Title: Streptomyces coelicolor tuf3 (Elongation factor Tu-3) [P40175]

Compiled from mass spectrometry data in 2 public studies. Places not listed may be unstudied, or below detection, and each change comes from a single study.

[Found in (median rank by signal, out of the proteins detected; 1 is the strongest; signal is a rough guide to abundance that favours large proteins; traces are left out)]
* cultured cells | no. 1000 of 1900 (1 study)

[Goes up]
* Streptomyces coelicolor colonies grown on SFM agar; strain 2H1I vs wild type: 8.9× (n=3)
* Streptomyces coelicolor colonies grown on SFM agar; strain 9H1A vs wild type: 16× (n=3)